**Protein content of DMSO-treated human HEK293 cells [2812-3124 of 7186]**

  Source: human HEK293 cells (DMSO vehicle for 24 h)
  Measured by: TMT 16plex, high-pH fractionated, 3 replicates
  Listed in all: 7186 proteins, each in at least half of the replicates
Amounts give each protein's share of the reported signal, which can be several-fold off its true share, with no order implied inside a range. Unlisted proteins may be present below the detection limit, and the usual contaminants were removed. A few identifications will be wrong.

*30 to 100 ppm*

| gene | protein |
| --- | --- |
| AAR2 | Protein AAR2 homolog |
| ABHD10 | Palmitoyl-protein thioesterase ABHD10, mitochondrial |
| ABHD16A | Phosphatidylserine lipase ABHD16A |
| ABRAXAS2 | BRISC complex subunit Abraxas 2 |
| ACAA1 | 3-ketoacyl-CoA thiolase, peroxisomal |
| ACSF3 | Malonate--CoA ligase ACSF3, mitochondrial |
| ACTBL2 | Beta-actin-like protein 2 |
| ADAM9 | Disintegrin and metalloproteinase domain-containing protein 9 |
| AGPAT3 | 1-acyl-sn-glycerol-3-phosphate acyltransferase gamma |
| AIDA | Axin interactor, dorsalization-associated protein |
| AMFR | E3 ubiquitin-protein ligase AMFR |
| ANO6 | Anoctamin-6 |
| APOL2 | Apolipoprotein L2 |
| APP | Amyloid-beta precursor protein |
| ARAF | Serine/threonine-protein kinase A-Raf |
| ARF4 | ADP-ribosylation factor 4 |
| ARHGAP12 | Rho GTPase-activating protein 12 |
| ARID3A | AT-rich interactive domain-containing protein 3A |
| ARID3B | AT-rich interactive domain-containing protein 3B |
| ATE1 | Arginyl-tRNA--protein transferase 1 |
| ATG16L1 | Autophagy-related protein 16-1 |
| ATG3 | Ubiquitin-like-conjugating enzyme ATG3 |
| ATL3 | Atlastin-3 |
| ATM | Serine-protein kinase ATM |
| ATOX1 | Copper transport protein ATOX1 |
| ATP2C1 | Calcium-transporting ATPase type 2C member 1 |
| ATP6V0A2 | V-type proton ATPase 116 kDa subunit a 2 |
| ATP6V1D | V-type proton ATPase subunit D |
| ATP6V1G1 | V-type proton ATPase subunit G 1 |
| ATR | Serine/threonine-protein kinase ATR |
| BAZ2A | Bromodomain adjacent to zinc finger domain protein 2A |
| BCAS3 | BCAS3 microtubule associated cell migration factor |
| BCKDHA | 2-oxoisovalerate dehydrogenase subunit alpha, mitochondrial |
| BCL2L13 | Bcl-2-like protein 13 |
| BPNT2 | Golgi-resident adenosine 3',5'-bisphosphate 3'-phosphatase |
| BRD8 | Bromodomain-containing protein 8 |
| C17orf75 | Protein Njmu-R1 |
| C19orf53 | Leydig cell tumor 10 kDa protein homolog |
| CAMK4 | Calcium/calmodulin-dependent protein kinase type IV |
| CBR3 | Carbonyl reductase [NADPH] 3 |
| CBX8 | Chromobox protein homolog 8 |
| CCDC134 | Coiled-coil domain-containing protein 134 |
| CCDC25 | Coiled-coil domain-containing protein 25 |
| CCDC50 | Coiled-coil domain-containing protein 50 |
| CCDC91 | Coiled-coil domain-containing protein 91 |
| CCDC97 | Coiled-coil domain-containing protein 97 |
| CD276 | CD276 antigen |
| CD47 | Leukocyte surface antigen CD47 |
| CD9 | CD9 antigen |
| CDCA8 | Borealin |
| CENPB | Major centromere autoantigen B |
| CFAP36 | Cilia- and flagella-associated protein 36 |
| CHCHD2/CHCHD2P9 | Coiled-coil-helix-coiled-coil-helix domain-containing protein 2 |
| CHID1 | Chitinase domain-containing protein 1 |
| CHTOP | Chromatin target of PRMT1 protein |
| CIZ1 | Cip1-interacting zinc finger protein |
| CNNM3 | Metal transporter CNNM3 |
| COA7 | Cytochrome c oxidase assembly factor 7 |
| COASY | Bifunctional coenzyme A synthase |
| COG1 | Conserved oligomeric Golgi complex subunit 1 |
| COG2 | Conserved oligomeric Golgi complex subunit 2 |
| COG3 | Conserved oligomeric Golgi complex subunit 3 |
| COPS6 | COP9 signalosome complex subunit 6 |
| COPZ1 | Coatomer subunit zeta-1 |
| COQ8B | Atypical kinase COQ8B, mitochondrial |
| COX5B | Cytochrome c oxidase subunit 5B, mitochondrial |
| CREBBP | CREB-binding protein |
| CRELD2 | Protein disulfide isomerase CRELD2 |
| CRLF3 | Cytokine receptor-like factor 3 |
| CSNK1G2 | Casein kinase I isoform gamma-2 |
| CWC15 | Spliceosome-associated protein CWC15 homolog |
| CYC1 | Cytochrome c1, heme protein, mitochondrial |
| DBT | Lipoamide acyltransferase component of branched-chain alpha-keto acid dehydrogenase complex, mitochondrial |
| DCAF13 | DDB1- and CUL4-associated factor 13 |
| DCK | Deoxycytidine kinase |
| DCXR | L-xylulose reductase |
| DHCR7 | 7-dehydrocholesterol reductase |
| DHX34 | Probable ATP-dependent RNA helicase DHX34 |
| DIS3L2 | DIS3-like exonuclease 2 |
| DNAJA3 | DnaJ homolog subfamily A member 3, mitochondrial |
| DNAJB4 | DnaJ homolog subfamily B member 4 |
| DNAJC10 | DnaJ homolog subfamily C member 10 |
| DNAJC19 | Mitochondrial import inner membrane translocase subunit TIM14 |
| DNAJC21 | DnaJ homolog subfamily C member 21 |
| DNM1 | Dynamin-1 |
| DNPEP | Aspartyl aminopeptidase |
| DOP1B | Protein DOP1B |
| DPH5 | Diphthine methyl ester synthase |
| DPY19L1 | Protein C-mannosyl-transferase DPY19L1 |
| DROSHA | Ribonuclease 3 |
| DUS1L | tRNA-dihydrouridine(16/17) synthase [NAD(P)(+)]-like |
| DUS3L | tRNA-dihydrouridine(47) synthase [NAD(P)(+)]-like |
| DVL2 | Segment polarity protein dishevelled homolog DVL-2 |
| DYRK1A | Dual specificity tyrosine-phosphorylation-regulated kinase 1A |
| EED | Polycomb protein EED |
| EFHD2 | EF-hand domain-containing protein D2 |
| EHMT1 | Histone-lysine N-methyltransferase EHMT1 |
| EIF2B5 | Translation initiation factor eIF2B subunit epsilon |
| EIF4A2 | Eukaryotic initiation factor 4A-II |
| EIF4E2 | Eukaryotic translation initiation factor 4E type 2 |
| EPB41L5 | Band 4.1-like protein 5 |
| ERGIC1 | Endoplasmic reticulum-Golgi intermediate compartment protein 1 |
| ERI3 | ERI1 exoribonuclease 3 |
| EXOSC9 | Exosome complex component RRP45 |
| FAR1 | Fatty acyl-CoA reductase 1 |
| FCHO2 | F-BAR domain only protein 2 |
| FHOD1 | FH1/FH2 domain-containing protein 1 |
| FIS1 | Mitochondrial fission 1 protein |
| FLYWCH2 | FLYWCH family member 2 |
| FMNL2 | Formin-like protein 2 |
| FNBP4 | Formin-binding protein 4 |
| FOXK1 | Forkhead box protein K1 |
| GABARAPL2 | Gamma-aminobutyric acid receptor-associated protein-like 2 |
| GADD45GIP1 | Large ribosomal subunit protein mL64 |
| GBA1 | Lysosomal acid glucosylceramidase |
| GET4 | Golgi to ER traffic protein 4 homolog |
| GGPS1 | Geranylgeranyl pyrophosphate synthase |
| GIT2 | ARF GTPase-activating protein GIT2 |
| GLUL | Glutamine synthetase |
| GNB1 | Guanine nucleotide-binding protein G(I)/G(S)/G(T) subunit beta-1 |
| GNS | N-acetylglucosamine-6-sulfatase |
| GOLGA1 | Golgin subfamily A member 1 |
| GPATCH11 | G patch domain-containing protein 11 |
| GTF3C2 | General transcription factor 3C polypeptide 2 |
| GTPBP10 | GTP-binding protein 10 |
| H2AC21 | Histone H2A type 2-B |
| HACL1 | 2-hydroxyacyl-CoA lyase 1 |
| HEATR6 | HEAT repeat-containing protein 6 |
| HEBP1 | Heme-binding protein 1 |
| HEXIM1 | Protein HEXIM1 |
| HIRA | Protein HIRA |
| IFT27 | Intraflagellar transport protein 27 homolog |
| IKBKG | NF-kappa-B essential modulator |
| INA | Alpha-internexin |
| INTS3 | Integrator complex subunit 3 |
| ISY1 | Pre-mRNA-splicing factor ISY1 homolog |
| ITCH | E3 ubiquitin-protein ligase Itchy homolog |
| ITGA5 | Integrin alpha-5 |
| JMY | Junction-mediating and -regulatory protein |
| KIF1B | Kinesin-like protein KIF1B |
| KNOP1 | Lysine-rich nucleolar protein 1 |
| KYAT1 | Kynurenine--oxoglutarate transaminase 1 |
| KYAT3 | Kynurenine--oxoglutarate transaminase 3 |
| LMF2 | Lipase maturation factor 2 |
| LYN | Tyrosine-protein kinase Lyn |
| LZIC | Protein LZIC |
| MAD2L1 | Mitotic spindle assembly checkpoint protein MAD2A |
| MAK16 | Protein MAK16 homolog |
| MAN2A1 | Alpha-mannosidase 2 |
| MAP7D1 | MAP7 domain-containing protein 1 |
| MAP7D3 | MAP7 domain-containing protein 3 |
| MAPK9 | Mitogen-activated protein kinase 9 |
| MAU2 | MAU2 chromatid cohesion factor homolog |
| MBNL1 | Muscleblind-like protein 1 |
| MCM3AP | Germinal-center associated nuclear protein |
| MCU | Calcium uniporter protein, mitochondrial |
| MECP2 | Methyl-CpG-binding protein 2 |
| MFAP1 | Microfibrillar-associated protein 1 |
| MFF | Mitochondrial fission factor |
| MFN1 | Mitofusin-1 |
| MICU1 | Calcium uptake protein 1, mitochondrial |
| MID1 | E3 ubiquitin-protein ligase Midline-1 |
| MMS22L | Protein MMS22-like |
| MMTAG2 | Multiple myeloma tumor-associated protein 2 |
| MOCS3 | Adenylyltransferase and sulfurtransferase MOCS3 |
| MPP1 | 55 kDa erythrocyte membrane protein |
| MPP7 | MAGUK p55 subfamily member 7 |
| MRPL22 | Large ribosomal subunit protein uL22m |
| MRPL24 | Large ribosomal subunit protein uL24m |
| MRPL44 | Large ribosomal subunit protein mL44 |
| MRPL46 | Large ribosomal subunit protein mL46 |
| MRPL47 | Large ribosomal subunit protein uL29m |
| MRPL49 | Large ribosomal subunit protein mL49 |
| MRPS10 | Small ribosomal subunit protein uS10m |
| MRPS35 | Small ribosomal subunit protein mS35 |
| MRRF | Ribosome-recycling factor, mitochondrial |
| MSI2 | RNA-binding protein Musashi homolog 2 |
| MT-ATP8 | ATP synthase F(0) complex subunit 8 |
| MTF2 | Metal-response element-binding transcription factor 2 |
| MTPAP | Poly(A) RNA polymerase, mitochondrial |
| MYCBP2 | E3 ubiquitin-protein ligase MYCBP2 |
| NBAS | NBAS subunit of NRZ tethering complex |
| NDE1 | Nuclear distribution protein nudE homolog 1 |
| NDUFB10 | NADH dehydrogenase [ubiquinone] 1 beta subcomplex subunit 10 |
| NDUFB5 | NADH dehydrogenase [ubiquinone] 1 beta subcomplex subunit 5, mitochondrial |
| NDUFB9 | NADH dehydrogenase [ubiquinone] 1 beta subcomplex subunit 9 |
| NDUFS3 | NADH dehydrogenase [ubiquinone] iron-sulfur protein 3, mitochondrial |
| NDUFS8 | NADH dehydrogenase [ubiquinone] iron-sulfur protein 8, mitochondrial |
| NECAP2 | Adaptin ear-binding coat-associated protein 2 |
| NLE1 | Notchless protein homolog 1 |
| NOL7 | U3 small nucleolar RNA-associated protein NOL7 |
| NOP16 | Nucleolar protein 16 |
| NOP53 | Ribosome biogenesis protein NOP53 |
| NOTCH2 | Neurogenic locus notch homolog protein 2 |
| NRAS | GTPase NRas |
| NRBP1 | Nuclear receptor-binding protein |
| NT5C2 | Cytosolic purine 5'-nucleotidase |
| NT5C3A | Cytosolic 5'-nucleotidase 3A |
| NT5C3B | 7-methylguanosine phosphate-specific 5'-nucleotidase |
| NT5DC2 | 5'-nucleotidase domain-containing protein 2 |
| NUMB | Protein numb homolog |
| OCIAD1 | OCIA domain-containing protein 1 |
| OXA1L | Mitochondrial inner membrane protein OXA1L |
| PALM2AKAP2 | PALM2-AKAP2 fusion protein |
| PANK2 | Pantothenate kinase 2, mitochondrial |
| PBDC1 | Protein PBDC1 |
| PCID2 | PCI domain-containing protein 2 |
| PDE12 | 2',5'-phosphodiesterase 12 |
| PDK3 | [Pyruvate dehydrogenase (acetyl-transferring)] kinase isozyme 3, mitochondrial |
| PEX1 | Peroxisomal ATPase PEX1 |
| PHF5A | PHD finger-like domain-containing protein 5A |
| PHKG2 | Phosphorylase b kinase gamma catalytic chain, liver/testis isoform |
| PIH1D1 | PIH1 domain-containing protein 1 |
| POFUT1 | GDP-fucose protein O-fucosyltransferase 1 |
| POGLUT2 | Protein O-glucosyltransferase 2 |
| POLR2C | DNA-directed RNA polymerase II subunit RPB3 |
| PPCS | Phosphopantothenate--cysteine ligase |
| PPIL3 | Peptidyl-prolyl cis-trans isomerase-like 3 |
| PPM1F | Protein phosphatase 1F |
| PPP1R12C | Protein phosphatase 1 regulatory subunit 12C |
| PQBP1 | Polyglutamine-binding protein 1 |
| PRCC | Proline-rich protein PRCC |
| PREB | Guanine nucleotide-exchange factor SEC12 |
| PRKAR2B | cAMP-dependent protein kinase type II-beta regulatory subunit |
| PRKRA | Interferon-inducible double-stranded RNA-dependent protein kinase activator A |
| PRPF18 | Pre-mRNA-splicing factor 18 |
| PRPS1 | Ribose-phosphate pyrophosphokinase 1 |
| PSMG2 | Proteasome assembly chaperone 2 |
| PTRH2 | Peptidyl-tRNA hydrolase 2, mitochondrial |
| PTRHD1 | Putative peptidyl-tRNA hydrolase PTRHD1 |
| PXN | Paxillin |
| PYCR2 | Pyrroline-5-carboxylate reductase 2 |
| RAB11FIP5 | Rab11 family-interacting protein 5 |
| RAB23 | Ras-related protein Rab-23 |
| RAB6A | Ras-related protein Rab-6A |
| RABEP2 | Rab GTPase-binding effector protein 2 |
| RAD18 | E3 ubiquitin-protein ligase RAD18 |
| RANBP6 | Ran-binding protein 6 |
| RB1CC1 | RB1-inducible coiled-coil protein 1 |
| RBFOX2/RBFOX1 | RNA binding protein fox-1 homolog 2 |
| RDH11 | Retinol dehydrogenase 11 |
| RECQL5 | ATP-dependent DNA helicase Q5 |
| RHEB | GTP-binding protein Rheb |
| RHOT2 | Mitochondrial Rho GTPase 2 |
| RINT1 | RAD50-interacting protein 1 |
| RLIG1 | RNA ligase 1 |
| RMDN3 | Regulator of microtubule dynamics protein 3 |
| RNF123 | E3 ubiquitin-protein ligase RNF123 |
| RPS6KB1 | Ribosomal protein S6 kinase beta-1 |
| RPUSD2 | Pseudouridylate synthase RPUSD2 |
| RRAGC | Ras-related GTP-binding protein C |
| RSU1 | Ras suppressor protein 1 |
| RTF2 | Replication termination factor 2 |
| S100A11 | Protein S100-A11 |
| SAR1A | Small COPII coat GTPase SAR1A |
| SCPEP1 | Retinoid-inducible serine carboxypeptidase |
| SDE2 | Splicing regulator SDE2 |
| SEL1L | Protein sel-1 homolog 1 |
| SENP3 | Sentrin-specific protease 3 |
| SEPHS1 | Selenide, water dikinase 1 |
| SH3BP4 | SH3 domain-binding protein 4 |
| SHOC2 | Leucine-rich repeat protein SHOC-2 |
| SIPA1L2 | Signal-induced proliferation-associated 1-like protein 2 |
| SLC25A1 | Tricarboxylate transport protein, mitochondrial |
| SLC38A10 | Solute carrier family 38 member 10 |
| SMAD4 | Mothers against decapentaplegic homolog 4 |
| SMARCD1 | SWI/SNF-related matrix-associated actin-dependent regulator of chromatin subfamily D member 1 |
| SNRPC | U1 small nuclear ribonucleoprotein C |
| SOAT1 | Sterol O-acyltransferase 1 |
| SPR | Sepiapterin reductase |
| SPRYD4 | SPRY domain-containing protein 4 |
| SRSF12 | Serine/arginine-rich splicing factor 12 |
| STAM2 | Signal transducing adapter molecule 2 |
| STEEP1 | STING ER exit protein |
| STRIP1 | Striatin-interacting protein 1 |
| STRN3 | Striatin-3 |
| STX12 | Syntaxin-12 |
| STX18 | Syntaxin-18 |
| STX3 | Syntaxin-3 |
| SUN1 | SUN domain-containing protein 1 |
| SYNJ1 | Synaptojanin-1 |
| TARBP2 | RISC-loading complex subunit TARBP2 |
| TBC1D23 | TBC1 domain family member 23 |
| TBC1D5 | TBC1 domain family member 5 |
| TERF2IP | Telomeric repeat-binding factor 2-interacting protein 1 |
| TGOLN2 | Trans-Golgi network integral membrane protein 2 |
| TIA1 | Cytotoxic granule associated RNA binding protein TIA1 |
| TM9SF4 | Transmembrane 9 superfamily member 4 |
| TMA16 | Translation machinery-associated protein 16 |
| TMEM30A | Cell cycle control protein 50A |
| TNPO2 | Transportin-2 |
| TOLLIP | Toll-interacting protein |
| TOX4 | TOX high mobility group box family member 4 |
| TRAPPC5 | Trafficking protein particle complex subunit 5 |
| TRIM4 | E3 ubiquitin-protein ligase TRIM4 |
| TSPAN6 | Tetraspanin-6 |
| TST | Thiosulfate sulfurtransferase |
| TTC19 | Tetratricopeptide repeat protein 19, mitochondrial |
| TWF2 | Twinfilin-2 |
| TXNDC17 | Thioredoxin domain-containing protein 17 |
| UBA5 | Ubiquitin-like modifier-activating enzyme 5 |
| UBE2C | Ubiquitin-conjugating enzyme E2 C |
| UBE2J1 | Ubiquitin-conjugating enzyme E2 J1 |
| UBE2Q1 | Ubiquitin-conjugating enzyme E2 Q1 |
| UTP3 | Something about silencing protein 10 |
| VPS25 | Vacuolar protein-sorting-associated protein 25 |
| VPS52 | Vacuolar protein sorting-associated protein 52 homolog |
| WBP2 | WW domain-binding protein 2 |
| WDR81 | WD repeat-containing protein 81 |
| WIPI2 | WD repeat domain phosphoinositide-interacting protein 2 |
| XPO6 | Exportin-6 |
| ZMYM3 | Zinc finger MYM-type protein 3 |
| ZWILCH | Protein zwilch homolog |